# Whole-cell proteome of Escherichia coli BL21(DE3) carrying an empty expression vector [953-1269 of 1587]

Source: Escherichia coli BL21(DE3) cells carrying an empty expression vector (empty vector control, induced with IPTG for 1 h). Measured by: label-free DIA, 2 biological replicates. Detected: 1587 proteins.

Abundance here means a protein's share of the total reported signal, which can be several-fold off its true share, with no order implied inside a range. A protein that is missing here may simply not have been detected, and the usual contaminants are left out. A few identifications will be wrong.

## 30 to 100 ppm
abgA – p-aminobenzoyl-glutamate hydrolase subunit A [P77357]
alsB – D-allose-binding periplasmic protein [P39265]
apaG – Protein ApaG [P62672]
apaH – Bis(5'-nucleosyl)-tetraphosphatase [symmetrical] [P05637]
argA – Amino-acid acetyltransferase [P0A6C5]
argC – N-acetyl-gamma-glutamyl-phosphate reductase [P11446]
argI – Ornithine carbamoyltransferase subunit I [P04391]
argP – HTH-type transcriptional regulator ArgP [P0A8S1]
arnT – Undecaprenyl phosphate-alpha-4-amino-4-deoxy-L-arabinose arabinosyl transferase [P76473]
aroD – 3-dehydroquinate dehydratase [P05194]
aroH – Phospho-2-dehydro-3-deoxyheptonate aldolase, Trp-sensitive [P00887]
artJ – ABC transporter arginine-binding protein 1 [P30860]
astA – Arginine N-succinyltransferase [P0AE37]
astD – N-succinylglutamate 5-semialdehyde dehydrogenase [P76217]
atpB – ATP synthase subunit a [P0AB98]
avtA – Valine--pyruvate aminotransferase [P09053]
azoR – FMN-dependent NADH:quinone oxidoreductase [P41407]
bluF – Blue light- and temperature-regulated antirepressor BluF [P75990]
bolA – DNA-binding transcriptional regulator BolA [P0ABE2]
btsT – Pyruvate/proton symporter BtsT [P39396]
btuR – Corrinoid adenosyltransferase [P0A9H5]
cbpA – Curved DNA-binding protein [P36659]
cca – Multifunctional CCA protein [P06961]
chrR – Quinone reductase [P0AGE6]
cmoA – Carboxy-S-adenosyl-L-methionine synthase [P76290]
coaA – Pantothenate kinase [P0A6I3]
coaD – Phosphopantetheine adenylyltransferase [P0A6I6]
codA – Cytosine deaminase [P25524]
copA – Copper-exporting P-type ATPase [Q59385]
corA – Magnesium transport protein CorA [P0ABI4]
cpdA – 3',5'-cyclic adenosine monophosphate phosphodiesterase CpdA [P0AEW4]
cpoB – Cell division coordinator CpoB [P45955]
cpxA – Sensor histidine kinase CpxA [P0AE82]
creA – Protein CreA [P0AE91]
csdA – Cysteine desulfurase CsdA [Q46925]
csrA – Carbon storage regulator [P69913]
cueO – Multicopper oxidase CueO [P36649]
cusA – Cation efflux system protein CusA [P38054]
cusB – Cation efflux system protein CusB [P77239]
cusC – Cation efflux system protein CusC [P77211]
cyaY – Iron-sulfur cluster assembly protein CyaY [P27838]
cycA – D-serine/D-alanine/glycine transporter [P0AAE0]
cytR – HTH-type transcriptional repressor CytR [P0ACN7]
degS – Serine endoprotease DegS [P0AEE3]
dgkA – Diacylglycerol kinase [P0ABN1]
dgoD – D-galactonate dehydratase [Q6BF17]
dhaL – PEP-dependent dihydroxyacetone kinase, ADP-binding subunit DhaL [P76014]
diaA – DnaA initiator-associating protein DiaA [P66817]
djlA – Co-chaperone protein DjlA [P31680]
dmlA – D-malate dehydrogenase [decarboxylating] [P76251]
dppF – Dipeptide transport ATP-binding protein DppF [P37313]
dsbC – Thiol:disulfide interchange protein DsbC [P0AEG6]
dtpB – Dipeptide and tripeptide permease B [P36837]
dut – Deoxyuridine 5'-triphosphate nucleotidohydrolase [P06968]
dxr – 1-deoxy-D-xylulose 5-phosphate reductoisomerase [P45568]
eco – Ecotin [P23827]
efeO – Iron uptake system component EfeO [P0AB24]
epd – D-erythrose-4-phosphate dehydrogenase [P0A9B6]
fabR – HTH-type transcriptional repressor FabR [P0ACU5]
fadA – 3-ketoacyl-CoA thiolase FadA [P21151]
fadD – Long-chain-fatty-acid--CoA ligase [P69451]
fadI – 3-ketoacyl-CoA thiolase FadI [P76503]
fadJ – Fatty acid oxidation complex subunit alpha [P77399]
fdx – 2Fe-2S ferredoxin [P0A9R4]
fepA – Ferrienterobactin receptor [P05825]
fkpB – FKBP-type 16 kDa peptidyl-prolyl cis-trans isomerase [P0AEM0]
flgH – Flagellar L-ring protein [P0A6S0]
flgK – Flagellar hook-associated protein 1 [P33235]
folP – Dihydropteroate synthase [P0AC13]
fruB – Multiphosphoryl transfer protein [P69811]
ftsN – Cell division protein FtsN [P29131]
fucU – L-fucose mutarotase [P0AEN8]
galR – HTH-type transcriptional regulator GalR [P03024]
garL – 5-keto-4-deoxy-D-glucarate aldolase [P23522]
glgB – 1,4-alpha-glucan branching enzyme GlgB [P07762]
glnP – Glutamine transport system permease protein GlnP [P0AEQ6]
glpA – Anaerobic glycerol-3-phosphate dehydrogenase subunit A [P0A9C0]
glpR – Glycerol-3-phosphate regulon repressor [P0ACL0]
glpX – Fructose-1,6-bisphosphatase 1 class 2 [P0A9C9]
gmhB – D-glycero-beta-D-manno-heptose-1,7-bisphosphate 7-phosphatase [P63228]
gmk – Guanylate kinase [P60546]
gntK – Thermoresistant gluconokinase [P46859]
gntT – High-affinity gluconate transporter [P39835]
gph – Phosphoglycolate phosphatase [P32662]
gsk – Guanosine-inosine kinase [P0AEW6]
guaC – GMP reductase [P60560]
hdfR – HTH-type transcriptional regulator HdfR [P0A8R9]
hemG – Protoporphyrinogen IX dehydrogenase [quinone] [P0ACB4]
hemH – Ferrochelatase [P23871]
hflD – High frequency lysogenization protein HflD [P25746]
hinT – Purine nucleoside phosphoramidase [P0ACE7]
hisH – Imidazole glycerol phosphate synthase subunit HisH [P60595]
hisI – Histidine biosynthesis bifunctional protein HisIE [P06989]
hsdM – Type I restriction enzyme EcoKI methylase subunit [P08957]
hybO – Hydrogenase-2 small chain [P69741]
ispB – Octaprenyl diphosphate synthase [P0AD57]
ispE – 4-diphosphocytidyl-2-C-methyl-D-erythritol kinase [P62615]
ispH – 4-hydroxy-3-methylbut-2-enyl diphosphate reductase [P62623]
kdgK – 2-dehydro-3-deoxygluconokinase [P37647]
kdsD – Arabinose 5-phosphate isomerase KdsD [P45395]
lamB – Maltoporin [P02943]
letB – Lipophilic envelope-spanning tunnel protein B [P76272]
leuC – 3-isopropylmalate dehydratase large subunit [P0A6A6]
lgt – Phosphatidylglycerol--prolipoprotein diacylglyceryl transferase [P60955]
lolA – Outer-membrane lipoprotein carrier protein [P61316]
lolC – Lipoprotein-releasing system transmembrane protein LolC [P0ADC3]
lolE – Lipoprotein-releasing system transmembrane protein LolE [P75958]
lptA – Lipopolysaccharide export system protein LptA [P0ADV1]
lptG – Lipopolysaccharide export system permease protein LptG [P0ADC6]
lpxC – UDP-3-O-acyl-N-acetylglucosamine deacetylase [P0A725]
lpxL – Lipid A biosynthesis lauroyltransferase [P0ACV0]
lpxM – Lipid A biosynthesis myristoyltransferase [P24205]
lysC – Lysine-sensitive aspartokinase 3 [P08660]
macA – Macrolide export protein MacA [P75830]
malG – Maltose/maltodextrin transport system permease protein MalG [P68183]
malS – Periplasmic alpha-amylase [P25718]
malY – Protein MalY [P23256]
malZ – Maltodextrin glucosidase [P21517]
matP – Macrodomain Ter protein [P0A8N0]
mazG – Nucleoside triphosphate pyrophosphohydrolase [P0AEY3]
mglB – D-galactose/methyl-galactoside binding periplasmic protein MglB [P0AEE5]
mgsA – Methylglyoxal synthase [P0A731]
miaA – tRNA dimethylallyltransferase [P16384]
mioC – Protein MioC [P03817]
mipA – MltA-interacting protein [P0A908]
mlaF – Intermembrane phospholipid transport system ATP-binding protein MlaF [P63386]
mngA – PTS system 2-O-alpha-mannosyl-D-glycerate-specific EIIABC component [P54745]
mngB – Mannosylglycerate hydrolase [P54746]
mntR – Transcriptional regulator MntR [P0A9F1]
mog – Molybdopterin adenylyltransferase [P0AF03]
mprA – Transcriptional repressor MprA [P0ACR9]
mrcA – Penicillin-binding protein 1A [P02918]
mreC – Cell shape-determining protein MreC [P16926]
mscL – Large-conductance mechanosensitive channel [P0A742]
msrB – Peptide methionine sulfoxide reductase MsrB [P0A746]
msyB – Acidic protein MsyB [P25738]
mtfA – Mlc titration factor A [P76346]
mug – G/U mismatch-specific DNA glycosylase [P0A9H1]
murB – UDP-N-acetylenolpyruvoylglucosamine reductase [P08373]
murI – Glutamate racemase [P22634]
murQ – N-acetylmuramic acid 6-phosphate etherase [P76535]
mutL – DNA mismatch repair protein MutL [P23367]
mutS – DNA mismatch repair protein MutS [P23909]
nadR – Trifunctional NAD biosynthesis/regulator protein NadR [P27278]
nanR – HTH-type transcriptional repressor NanR [P0A8W0]
nanY – 2,7-anhydro-N-acetylneuraminate hydratase [P39353]
nfo – Endonuclease 4 [P0A6C1]
nikR – Nickel-responsive regulator [P0A6Z6]
nlpD – Murein hydrolase activator NlpD [P0ADA3]
nrdR – Transcriptional repressor NrdR [P0A8D0]
nudF – ADP-ribose pyrophosphatase [Q93K97]
orn – Oligoribonuclease [P0A784]
panB – 3-methyl-2-oxobutanoate hydroxymethyltransferase [P31057]
parE – DNA topoisomerase 4 subunit B [P20083]
pcnB – Poly(A) polymerase I [P0ABF1]
pepE – Peptidase E [P0A7C6]
pgsA – CDP-diacylglycerol--glycerol-3-phosphate 3-phosphatidyltransferase [P0ABF8]
phoU – Phosphate-specific transport system accessory protein PhoU [P0A9K7]
pitA – Low-affinity inorganic phosphate transporter PitA [P0AFJ7]
plsX – Phosphate acyltransferase [P27247]
potA – Spermidine/putrescine import ATP-binding protein PotA [P69874]
ppnP – Pyrimidine/purine nucleoside phosphorylase [P0C037]
ppsR – Phosphoenolpyruvate synthase regulatory protein [P0A8A4]
pqiC – Intermembrane transport lipoprotein PqiC [P0AB10]
prkB – Probable phosphoribulokinase [P0AEX5]
prmA – Ribosomal protein L11 methyltransferase [P0A8T1]
proXp-y – Multifunctional Ser/Thr-tRNA deacylase ProXp-y [P64483]
pspB – Phage shock protein B [P0AFM9]
pth – Peptidyl-tRNA hydrolase [P0A7D1]
purM – Phosphoribosylformylglycinamidine cyclo-ligase [P08178]
purT – Formate-dependent phosphoribosylglycinamide formyltransferase [P33221]
pxpB – 5-oxoprolinase subunit B [P0AAV4]
queA – S-adenosylmethionine:tRNA ribosyltransferase-isomerase [P0A7F9]
queF – NADPH-dependent 7-cyano-7-deazaguanine reductase [Q46920]
radA – DNA repair protein RadA [P24554]
rclA – Probable pyridine nucleotide-disulfide oxidoreductase RclA [P77212]
rdgC – Recombination-associated protein RdgC [P36767]
rfbD – dTDP-4-dehydrorhamnose reductase [P37760]
rffH – Glucose-1-phosphate thymidylyltransferase 2 [P61887]
rhlE – ATP-dependent RNA helicase RhlE [P25888]
ribB – 3,4-dihydroxy-2-butanone 4-phosphate synthase [P0A7J0]
ribD – Riboflavin biosynthesis protein RibD [P25539]
ribF – Bifunctional riboflavin kinase/FMN adenylyltransferase [P0AG40]
rihC – Non-specific ribonucleoside hydrolase RihC [P22564]
rimJ – [Ribosomal protein uS5]-alanine N-acetyltransferase [P0A948]
rlhA – 23S rRNA 5-hydroxycytidine C2501 synthase [P76104]
rlmB – 23S rRNA (guanosine-2'-O-)-methyltransferase RlmB [P63177]
rlmE – Ribosomal RNA large subunit methyltransferase E [P0C0R7]
rlmH – Ribosomal RNA large subunit methyltransferase H [P0A8I8]
rlmM – Ribosomal RNA large subunit methyltransferase M [P0ADR6]
rluB – Ribosomal large subunit pseudouridine synthase B [P37765]
rnc – Ribonuclease 3 [P0A7Y0]
rnhB – Ribonuclease HII [P10442]
rnk – Regulator of nucleoside diphosphate kinase [P0AFW4]
rof – Protein rof [P0AFW8]
rpoE – ECF RNA polymerase sigma-E factor [P0AGB6]
rpoS – RNA polymerase sigma factor RpoS [P13445]
rraB – Regulator of ribonuclease activity B [P0AF90]
rsd – Regulator of sigma D [P0AFX4]
rseA – Anti-sigma-E factor RseA [P0AFX7]
rsfS – Ribosomal silencing factor RsfS [P0AAT6]
rsmE – Ribosomal RNA small subunit methyltransferase E [P0AGL7]
rstA – Transcriptional regulatory protein RstA [P52108]
ruvA – Holliday junction branch migration complex subunit RuvA [P0A809]
sbcB – Exodeoxyribonuclease I [P04995]
sdhD – Succinate dehydrogenase hydrophobic membrane anchor subunit [P0AC44]
secF – Protein translocase subunit SecF [P0AG93]
selA – L-seryl-tRNA(Sec) selenium transferase [P0A821]
selB – Selenocysteine-specific elongation factor [P14081]
slt – Soluble lytic murein transglycosylase [P0AGC3]
slyA – Transcriptional regulator SlyA [P0A8W2]
slyB – Outer membrane lipoprotein SlyB [P0A905]
smpB – SsrA-binding protein [P0A832]
sodC – Superoxide dismutase [Cu-Zn] [P0AGD1]
speD – S-adenosylmethionine decarboxylase proenzyme [P0A7F6]
speE – Polyamine aminopropyltransferase [P09158]
spy – Periplasmic chaperone Spy [P77754]
sufC – Probable ATP-dependent transporter SufC [P77499]
surE – 5'/3'-nucleotidase SurE [P0A840]
tatA – Sec-independent protein translocase protein TatA [P69428]
tauA – Taurine-binding periplasmic protein [Q47537]
tcyP – L-cystine transporter TcyP [P77529]
tdk – Thymidine kinase [P23331]
tehB – Tellurite methyltransferase [P25397]
tesA – Thioesterase 1/protease 1/lysophospholipase L1 [P0ADA1]
tgt – Queuine tRNA-ribosyltransferase [P0A847]
thiL – Thiamine-monophosphate kinase [P0AGG0]
tmk – Thymidylate kinase [P0A720]
tolQ – Tol-Pal system protein TolQ [P0ABU9]
tolR – Tol-Pal system protein TolR [P0ABV6]
trkA – Trk system potassium uptake protein TrkA [P0AGI8]
trmB – tRNA (guanine-N(7)-)-methyltransferase [P0A8I5]
trxC – Thioredoxin 2 [P0AGG4]
tsaE – tRNA threonylcarbamoyladenosine biosynthesis protein TsaE [P0AF67]
tyrA – T-protein [P07023]
ubiI – 2-octaprenylphenol hydroxylase [P25535]
ugpC – sn-glycerol-3-phosphate import ATP-binding protein UgpC [P10907]
ugpQ – Glycerophosphodiester phosphodiesterase, cytoplasmic [P10908]
uidA – Beta-glucuronidase [P05804]
ung – Uracil-DNA glycosylase [P12295]
uxaC – Uronate isomerase [P0A8G3]
wecB – UDP-N-acetylglucosamine 2-epimerase [P27828]
wecE – dTDP-4-amino-4,6-dideoxygalactose transaminase [P27833]
wecG – UDP-N-acetyl-D-mannosaminuronic acid transferase [P27836]
wzzE – ECA polysaccharide chain length modulation protein [P0AG00]
yaaA – DNA-binding and peroxide stress resistance protein YaaA [P0A8I3]
yaeQ – Uncharacterized protein YaeQ [P0AA97]
yafD – UPF0294 protein YafD [P0A8U2]
ybaL – Putative cation/proton antiporter YbaL [P39830]
ybaY – Uncharacterized lipoprotein YbaY [P77717]
ybbO – Uncharacterized oxidoreductase YbbO [P0AFP4]
ybcJ – Putative RNA-binding protein YbcJ [P0AAS7]
ybhB – UPF0098 protein YbhB [P12994]
ybiS – Probable L,D-transpeptidase YbiS [P0AAX8]
ybjI – 5-amino-6-(5-phospho-D-ribitylamino)uracil phosphatase YbjI [P75809]
ycaR – UPF0434 protein YcaR [P0AAZ7]
ycbZ – Putative Lon protease homolog [P75867]
yccJ – Uncharacterized protein YccJ [P0AB14]
ycdX – Probable phosphatase YcdX [P75914]
yceD – Large ribosomal RNA subunit accumulation protein YceD [P0AB28]
ycgL – Protein YcgL [P0AB43]
ychN – Protein YchN [P0AB52]
yciI – Protein YciI [P0AB55]
ycjG – L-Ala-D/L-Glu epimerase [P51981]
ydcH – Uncharacterized protein YdcH [P0ACW6]
ydcI – Uncharacterized HTH-type transcriptional regulator YdcI [P77171]
ydhR – Putative monooxygenase YdhR [P0ACX3]
ydiH – Uncharacterized protein YdiH [P64476]
yeaY – Uncharacterized lipoprotein YeaY [P0AA91]
yebF – Protein YebF [P33219]
yebY – Uncharacterized protein YebY [P64506]
yecJ – Uncharacterized protein YecJ [P0AD10]
yecM – Protein YecM [P52007]
yegP – UPF0339 protein YegP [P76402]
yegU – Uncharacterized protein YegU [P76418]
yehS – Uncharacterized protein YehS [P33355]
yejM – Inner membrane protein YejM [P0AD27]
yfaY – NMN amidohydrolase-like protein YfaY [P77808]
yfcD – Uncharacterized Nudix hydrolase YfcD [P65556]
yfcF – Glutathione S-transferase YfcF [P77544]
yfcL – Uncharacterized protein YfcL [P64540]
yfcZ – UPF0381 protein YfcZ [P0AD33]
yfeX – Dye-decolorizing peroxidase YfeX [P76536]
yfeY – Uncharacterized protein YfeY [P76537]
yfhM – Alpha-2-macroglobulin [P76578]
ygfB – UPF0149 protein YgfB [P0A8C4]
yggE – Uncharacterized protein YggE [P0ADS6]
yghA – Uncharacterized oxidoreductase YghA [P0AG84]
yghW – Uncharacterized protein YghW [P64574]
yghX – Putative hydrolase fragment YghX [Q7DFU6]
yhaJ – Probable HTH-type transcriptional regulator YhaJ [P67660]
yheO – Uncharacterized protein YheO [P64624]
yheS – Probable ATP-binding protein YheS [P63389]
yhfA – Protein YhfA [P0ADX1]
yhiI – Uncharacterized protein YhiI [P37626]
yibF – Uncharacterized GST-like protein YibF [P0ACA1]
yibL – Uncharacterized protein YibL [P0ADK8]
yieP – Uncharacterized HTH-type transcriptional regulator YieP [P31475]
yihI – Der GTPase-activating protein YihI [P0A8H6]
yihX – Alpha-D-glucose 1-phosphate phosphatase YihX [P0A8Y3]
yjhP – Uncharacterized protein YjhP [P39367]
yjhQ – Uncharacterized N-acetyltransferase YjhQ [P39368]
yjiL – Uncharacterized protein YjiL [P39383]
ykgE – Uncharacterized protein YkgE [P77252]
ykgG – Uncharacterized protein YkgG [P77433]
ymdB – O-acetyl-ADP-ribose deacetylase [P0A8D6]
ynhG – Probable L,D-transpeptidase YnhG [P76193]
yoaB – RutC family protein YoaB [P0AEB7]
yodB – Cytochrome b561 homolog 1 [P76345]
ypfH – Esterase YpfH [P76561]
yphG – Uncharacterized protein YphG [P76585]
yqaB – Fructose-1-phosphate phosphatase YqaB [P77475]
yqeF – Probable acetyl-CoA acetyltransferase [Q46939]
yqgE – UPF0301 protein YqgE [P0A8W5]
yqjE – Inner membrane protein YqjE [P64585]
yrfF – Putative membrane protein IgaA homolog [P45800]
ytfP – Gamma-glutamylcyclotransferase family protein YtfP [P0AE48]